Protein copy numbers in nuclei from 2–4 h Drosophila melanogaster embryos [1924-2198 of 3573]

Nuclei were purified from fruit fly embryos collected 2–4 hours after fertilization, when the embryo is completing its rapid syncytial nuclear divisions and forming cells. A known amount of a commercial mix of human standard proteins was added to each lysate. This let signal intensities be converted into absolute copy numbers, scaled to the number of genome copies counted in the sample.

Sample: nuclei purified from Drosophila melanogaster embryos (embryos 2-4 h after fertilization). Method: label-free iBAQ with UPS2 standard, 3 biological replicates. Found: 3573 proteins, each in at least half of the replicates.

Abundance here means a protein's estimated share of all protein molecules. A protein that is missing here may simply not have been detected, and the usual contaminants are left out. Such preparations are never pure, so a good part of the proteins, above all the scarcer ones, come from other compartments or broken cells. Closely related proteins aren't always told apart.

1924. Scm Polycomb protein Scm | 21 ppm
1925. mus201 DNA repair endonuclease | 21 ppm
1926. ssp2 LD42058p | 21 ppm
1927. anon-WO0140519.52 LD28380p | 21 ppm
1928. ND-B14 CG7712, isoform A | 21 ppm
1929. CG9422 RE65722p | 21 ppm
1930. Tmem131 Transmembrane protein 131 homolog | 21 ppm
1931. CG7536 CG7536, isoform A | 21 ppm
1932. Exo70 Exocyst complex component 7 | 21 ppm
1933. jing Zinc finger protein jing | 21 ppm
1934. Dmel\CG31717 AT30094p | 21 ppm
1935. APC10 Anaphase-promoting complex subunit 10 | 21 ppm
1936. bgm Very long-chain-fatty-acid--CoA ligase bubblegum | 21 ppm
1937. nmd GH08677p | 21 ppm
1938. pon Partner of Numb | 21 ppm
1939. CG12547 CG12547, isoform C | 21 ppm
1940. CG6843 IP14452p | 21 ppm
1941. Rpt2 26S proteasome regulatory subunit 4 | 21 ppm
1942. Dmel\CG13367 EG:115C2.8 protein | 21 ppm
1943. CG18809 CG18809, isoform A | 21 ppm
1944. Su(P) Su(P) protein | 21 ppm
1945. mei-S332 Shugoshin | 21 ppm
1946. net IP14510p | 21 ppm
1947. tea Protein telomere ends associated | 21 ppm
1948. rib LD16058p | 21 ppm
1949. Dmel\CG12253 LD32974p | 21 ppm
1950. CG4751 MPN domain-containing protein CG4751 | 21 ppm
1951. EB-SUN FI16628p1 | 20 ppm
1952. CG13601 Putative OPA3-like protein CG13603 | 20 ppm
1953. AIMP1 AaRS-interacting multifunctional protein 1 | 20 ppm
1954. Cdc45 CDC45L | 20 ppm
1955. Rpn9 26S proteasome regulatory complex subunit p39A | 20 ppm
1956. Aef1 Adult enhancer factor 1 | 20 ppm
1957. Trf4-1 Non-canonical poly(A) RNA polymerase protein Trf4-1 | 20 ppm
1958. wda Protein will decrease acetylation | 20 ppm
1959. Dmel\CG5664 RE31086p | 20 ppm
1960. Mkrn1 RING-type E3 ubiquitin transferase | 20 ppm
1961. Hexo2 Hexosaminidase 2 | 20 ppm
1962. msk D-Importin 7/RanBP7 | 20 ppm
1963. Rnp4F RNA-binding protein 4F | 20 ppm
1964. CG2116 CG2116 | 20 ppm
1965. Dmel\CG12877 FI18136p1 | 20 ppm
1966. prg Zinc finger protein piragua | 20 ppm
1967. Arp10 Actin-related protein 10, isoform A | 20 ppm
1968. CG5554 CG5554, isoform A | 20 ppm
1969. Adh Alcohol dehydrogenase | 20 ppm
1970. ph-p Polyhomeotic-proximal chromatin protein | 20 ppm
1971. spag RNA polymerase II-associated protein 3 | 20 ppm
1972. mRpS18B Small ribosomal subunit protein mS40 | 20 ppm
1973. tef Protein teflon | 20 ppm
1974. Dmel\CG31111 IP09871p | 20 ppm
1975. alpha-Cat Catenin alpha | 20 ppm
1976. ref(2)P Protein ref(2)P | 20 ppm
1977. CG7208 CG7208, isoform B | 20 ppm
1978. CG11897 CG11897, isoform A | 19 ppm
1979. mRpL28 Large ribosomal subunit protein bL28m | 19 ppm
1980. Ssdp Sequence-specific single-stranded DNA-binding protein, isoform A | 19 ppm
1981. Dmel\CG1360 RE27803p | 19 ppm
1982. Polr2M RNA polymerase II subunit M | 19 ppm
1983. Dmel\CG17237 FI08416p | 19 ppm
1984. Arpc2 Actin-related protein 2/3 complex subunit 2 | 19 ppm
1985. Grip128 Gamma-tubulin complex component | 19 ppm
1986. Dmel\CG17359 RE58063p | 19 ppm
1987. Ndfip Nedd4 family interacting protein | 19 ppm
1988. bif Bifocal, isoform D | 19 ppm
1989. drosha Ribonuclease 3 | 19 ppm
1990. CG5482 CG5482, isoform A | 19 ppm
1991. CG1575 CG1575, isoform B | 19 ppm
1992. Pp2C1 LD34192p | 19 ppm
1993. Cp110 Cp110, isoform B | 19 ppm
1994. Mink LD43724p | 19 ppm
1995. Prosalpha4 Proteasome subunit alpha type-7-1 | 19 ppm
1996. AP-1mu Adaptor protein complex 1, mu subunit | 19 ppm
1997. ND-B14.7 NADH dehydrogenase [ubiquinone] 1 alpha subcomplex subunit 11 | 19 ppm
1998. msl-1 Protein male-specific lethal-1 | 19 ppm
1999. PIG-K Putative GPI-anchor transamidase | 19 ppm
2000. CG14057 IP04175p | 19 ppm
2001. mRpL18 Large ribosomal subunit protein uL18m | 19 ppm
2002. CG10395 CG10395, isoform A | 19 ppm
2003. Fancl E3 ubiquitin-protein ligase Fancl | 19 ppm
2004. mt:ND5 NADH-ubiquinone oxidoreductase chain 5 | 19 ppm
2005. AGO2 Protein argonaute-2 | 19 ppm
2006. usp Protein ultraspiracle | 19 ppm
2007. Irbp Inverted repeat-binding protein | 19 ppm
2008. CG17528 Serine/threonine-protein kinase CG17528 | 19 ppm
2009. Ankle2 Ankyrin repeat and LEM domain-containing protein 2 homolog | 19 ppm
2010. Apc2 Adenomatous polyposis coli 2 | 19 ppm
2011. Gos28 Golgi SNAP receptor complex member 1 | 19 ppm
2012. CG30122 CG30122, isoform D | 19 ppm
2013. Prosalpha5 Proteasome subunit alpha type-5 | 18 ppm
2014. wapl Protein wings apart-like | 18 ppm
2015. BtbVII BTB-protein-VII, isoform A | 18 ppm
2016. Pdhb Pyruvate dehydrogenase E1 component subunit beta, mitochondrial | 18 ppm
2017. Sap-r BcDNA.GH08312 | 18 ppm
2018. CG7504 CG7504, isoform B | 18 ppm
2019. trem Trade embargo | 18 ppm
2020. CG14174 AT29114p | 18 ppm
2021. CG3224 Zinc finger protein 593 homolog | 18 ppm
2022. CG9286 Protein BCCIP homolog | 18 ppm
2023. gt Protein giant | 18 ppm
2024. CG17493 CG17493, isoform B | 18 ppm
2025. SERCA Calcium-transporting ATPase sarcoplasmic/endoplasmic reticulum type | 18 ppm
2026. Spt20 SAGA complex subunit Spt20 | 18 ppm
2027. Mst98Cb LP10995p | 18 ppm
2028. Cen Centrocortin, isoform A | 18 ppm
2029. Rad17 RE31829p | 18 ppm
2030. GATAd FI19405p1 | 18 ppm
2031. mRpL37 Large ribosomal subunit protein mL37 | 18 ppm
2032. Nf-YC Nuclear factor Y-box C | 18 ppm
2033. CG13366 CG13366, isoform G | 17 ppm
2034. z Regulatory protein zeste | 17 ppm
2035. S-Lap1 Cytosol aminopeptidase | 17 ppm
2036. Dmel\CG32176 Uncharacterized protein | 17 ppm
2037. Inx2 Innexin inx2 | 17 ppm
2038. Psc Polycomb group protein Psc | 17 ppm
2039. CG7974 CG7974, isoform A | 17 ppm
2040. CG7668-RA CG7668, isoform A | 17 ppm
2041. Cyfip Cytoplasmic FMR1-interacting protein | 17 ppm
2042. Dmel\CG14450 RE67859p | 17 ppm
2043. CG7518 CG7518, isoform F | 17 ppm
2044. CG7741 CWF19-like protein 1 homolog | 17 ppm
2045. Kdm2 JmjC domain-containing histone demethylation protein 1 | 17 ppm
2046. CG17385 CG17385, isoform A | 17 ppm
2047. CG4572-RC Carboxypeptidase | 17 ppm
2048. dikar Dikar, isoform C | 17 ppm
2049. ZAP3 ZAP3, isoform C | 17 ppm
2050. gpp Histone-lysine N-methyltransferase, H3 lysine-79 specific | 17 ppm
2051. PolE1 DNA polymerase epsilon catalytic subunit 1 | 17 ppm
2052. sowah LD31582p | 17 ppm
2053. sxc O-glycosyltransferase | 17 ppm
2054. l(1)G0334 Pyruvate dehydrogenase E1 component subunit alpha | 17 ppm
2055. JMJD6 Bifunctional arginine demethylase and lysyl-hydroxylase JMJD6 | 17 ppm
2056. mRpS22 GH07821p | 17 ppm
2057. RanBPM Ran-binding proteins 9/10 homolog | 17 ppm
2058. Sac1 Phosphatidylinositol-3-phosphatase SAC1 | 17 ppm
2059. Eaf Ell-associated factor Eaf | 17 ppm
2060. mRpS6 Small ribosomal subunit protein bS6m | 17 ppm
2061. Patj Patj homolog | 17 ppm
2062. MET30 WD repeat domain-containing protein 83 | 17 ppm
2063. S-Lap7 Cytosol aminopeptidase | 17 ppm
2064. Pfdn5 Probable prefoldin subunit 5 | 17 ppm
2065. wek Zinc finger protein weckle | 17 ppm
2066. ND-B15 NADH dehydrogenase [ubiquinone] 1 beta subcomplex subunit 4 | 17 ppm
2067. BicC Protein bicaudal C | 17 ppm
2068. lva Protein lava lamp | 17 ppm
2069. drk Growth factor receptor-bound protein 2 | 17 ppm
2070. Gel Gelsolin | 17 ppm
2071. shg DE-cadherin | 17 ppm
2072. CG5815 Protein SPT2 homolog | 17 ppm
2073. msn Misshapen, isoform A | 17 ppm
2074. Dmel\CG17562 Fatty acyl-CoA reductase | 17 ppm
2075. Topors E3 ubiquitin-protein ligase Topors | 17 ppm
2076. pre-mod(mdg4)-I Pre-mod(Mdg4)-I, isoform A | 17 ppm
2077. Upf2 RE04053p | 17 ppm
2078. CG7871 Uncharacterized protein | 17 ppm
2079. CG1888 CG1888, isoform A | 17 ppm
2080. CG4973 CG4973-PA | 16 ppm
2081. Nrt Neurotactin | 16 ppm
2082. NSD Nuclear receptor binding SET domain protein | 16 ppm
2083. CG14100 rRNA methyltransferase 3, mitochondrial | 16 ppm
2084. awd Nucleoside diphosphate kinase | 16 ppm
2085. cg3225 RNA helicase | 16 ppm
2086. PGRP-SB1 Peptidoglycan-recognition protein SB1 | 16 ppm
2087. DCTN4-p62 Dynactin subunit 4 | 16 ppm
2088. CG9004 Nucleolar MIF4G domain-containing protein 1 homolog | 16 ppm
2089. CG6695 CG6695, isoform A | 16 ppm
2090. Fgop2 FGFR1 oncogene partner 2 homolog | 16 ppm
2091. DmRH27 ATP-dependent RNA helicase DDX42 | 16 ppm
2092. CG11586-RA CG11586, isoform B | 16 ppm
2093. Fitm2 Acyl-coenzyme A diphosphatase FITM2 | 16 ppm
2094. mRpL44 Mitochondrial ribosomal protein L44 | 16 ppm
2095. Spt7 SAGA complex subunit Spt7 | 16 ppm
2096. mRpS18C GEO10172p1 | 16 ppm
2097. PIG-U LD37974p | 16 ppm
2098. mRpL27 Large ribosomal subunit protein bL27m | 16 ppm
2099. Golgin245 Golgin-245 ortholog | 16 ppm
2100. Sec15 Exocyst complex component 6 | 16 ppm
2101. Nbr Exonuclease mut-7 homolog | 16 ppm
2102. CG4004-RA CG4004, isoform D | 16 ppm
2103. alphaSnap Alpha-soluble NSF attachment protein | 16 ppm
2104. tws Protein phosphatase PP2A 55 kDa regulatory subunit | 16 ppm
2105. not Ubiquitin carboxyl-terminal hydrolase nonstop | 16 ppm
2106. Lpt Lost PHDs of trr, isoform B | 16 ppm
2107. mRpL21 Mitochondrial ribosomal protein L21, isoform A | 16 ppm
2108. CG14414 CG14414, isoform D | 16 ppm
2109. Rpn8 26S proteasome non-ATPase regulatory subunit 7 | 16 ppm
2110. PRL-1 PRL-1 phosphatase | 16 ppm
2111. Fign Fidgetin-like protein 1 | 16 ppm
2112. CG10979 CG10979, isoform A | 16 ppm
2113. Mps1 Altered disjunction, isoform A | 16 ppm
2114. Rpt1 26S proteasome regulatory complex subunit p48B | 16 ppm
2115. mtrm Protein matrimony | 16 ppm
2116. mRpS23 Mitochondrial ribosomal protein S23 | 16 ppm
2117. Ras85D Ras-like protein 1 | 16 ppm
2118. Arpc5 Actin-related protein 2/3 complex subunit 5 | 16 ppm
2119. dah Discontinuous actin hexagon, isoform B | 16 ppm
2120. l(2)not2/Alg3 Dolichyl-P-Man:Man5GlcNAc2-PP-dolichol alpha-1,3-mannosyltransferase l(2)not2 | 16 ppm
2121. CRIF Large ribosomal subunit protein mL64 | 16 ppm
2122. mRpL39 Large ribosomal subunit protein mL39 | 16 ppm
2123. Pyk Pyruvate kinase | 16 ppm
2124. Cul2 Cullin 2, isoform A | 16 ppm
2125. Khc Kinesin heavy chain | 15 ppm
2126. Nf-YA Nuclear transcription factor Y subunit | 15 ppm
2127. Dmel\CG31917 RE52596p2 | 15 ppm
2128. Akap200 A-kinase anchor protein 200 | 15 ppm
2129. Ing3 | 15 ppm
2130. CG7970 CG7970, isoform A | 15 ppm
2131. CG12935 CG12935, isoform A | 15 ppm
2132. Gcna Germ cell nuclear acidic protein | 15 ppm
2133. CG5261 CG5261, isoform E | 15 ppm
2134. GCS1 CG1597, isoform B | 15 ppm
2135. EcR Ecdysone receptor | 15 ppm
2136. mRpL53 Large ribosomal subunit protein mL53 | 15 ppm
2137. betaTub85D Tubulin beta-2 chain | 15 ppm
2138. yellow-g FI16876p1 | 15 ppm
2139. sofe SD02150p | 15 ppm
2140. Max Protein max | 15 ppm
2141. CHOp24 CHOp24, isoform A | 15 ppm
2142. mus312-RD CG42307, isoform A | 15 ppm
2143. Prosbeta4 Proteasome subunit beta type | 15 ppm
2144. dec Defective chorion protein, FC106 isoform | 15 ppm
2145. mRpL43 Mitochondrial ribosomal protein L43 | 15 ppm
2146. Mtch CG6851-PA, isoform A | 15 ppm
2147. loqs Protein Loquacious | 15 ppm
2148. Sry-beta Serendipity locus protein beta | 15 ppm
2149. Eno Enolase | 15 ppm
2150. Mbs Myosin binding subunit, isoform N | 15 ppm
2151. Gasz GASZ ortholog | 15 ppm
2152. Sec5 Exocyst complex component 2 | 15 ppm
2153. Ank Ankyrin, isoform B | 15 ppm
2154. E2f2 Transcription factor E2F2 | 15 ppm
2155. Rpn1 26S proteasome regulatory complex subunit p97 | 15 ppm
2156. Dbp21E2 DEAD box protein 21E2 | 15 ppm
2157. CG14103 CG14103, isoform B | 15 ppm
2158. Dmel\CG9945 DDB1- and CUL4-associated factor 11 homolog | 15 ppm
2159. CG17724 CG17724, isoform A | 15 ppm
2160. Rpt4 Regulatory particle triple-A ATPase 4 | 15 ppm
2161. Bub1 Bub1 homologue, isoform A | 15 ppm
2162. Nuf2 SD05495p | 15 ppm
2163. CG5174 CG5174, isoform J | 15 ppm
2164. CG4612 CG4612, isoform A | 15 ppm
2165. zen Protein zerknuellt 1 | 15 ppm
2166. Syb Synaptobrevin | 15 ppm
2167. Trmt61 tRNA (adenine(58)-N(1))-methyltransferase catalytic subunit TRMT61A | 15 ppm
2168. Dlip1 Dorsal interacting protein 1, isoform A | 15 ppm
2169. Boh1 Buddy of Hmr 1 | 15 ppm
2170. STUB1 E3 ubiquitin-protein ligase CHIP | 15 ppm
2171. CG14657 CG14657, isoform B | 15 ppm
2172. PolE2 DNA polymerase epsilon subunit 2 | 15 ppm
2173. Dmel\CG30001 FI07242p | 14 ppm
2174. mRpL50 Large ribosomal subunit protein mL50 | 14 ppm
2175. AIMP3 AaRS-interacting multifunctional protein 3 | 14 ppm
2176. AMPKalpha non-specific serine/threonine protein kinase | 14 ppm
2177. mRpL30 Large ribosomal subunit protein uL30m | 14 ppm
2178. px Plexus, isoform A | 14 ppm
2179. Abi Abelson interacting protein, isoform C | 14 ppm
2180. mRpL52 Large ribosomal subunit protein mL52 | 14 ppm
2181. Sec6 Exocyst complex component 3 | 14 ppm
2182. mu2 Mutator 2, isoform B | 14 ppm
2183. CG31550 CG31550, isoform B | 14 ppm
2184. fs(1)K10 DNA-binding protein K10 | 14 ppm
2185. neur Protein neuralized | 14 ppm
2186. asl Asterless | 14 ppm
2187. lig3 DNA ligase | 14 ppm
2188. CG5514 CG5514, isoform B | 14 ppm
2189. SCAR Wiskott-Aldrich syndrome protein family member | 14 ppm
2190. Pc Polycomb group protein Pc | 14 ppm
2191. RecQ4 ATP-dependent DNA helicase Q4 | 14 ppm
2192. DNAlig1 DNA ligase 1 | 14 ppm
2193. Prosbeta7 Proteasome subunit beta type-4 | 14 ppm
2194. Kdm3 Lysine-specific demethylase 3 | 14 ppm
2195. Pop1 FI18256p1 | 14 ppm
2196. Unc50 Protein unc-50 homolog | 14 ppm
2197. Polr3F DNA-directed RNA polymerase III subunit RPC6 | 14 ppm
2198. CG5316 Aprataxin-like protein | 14 ppm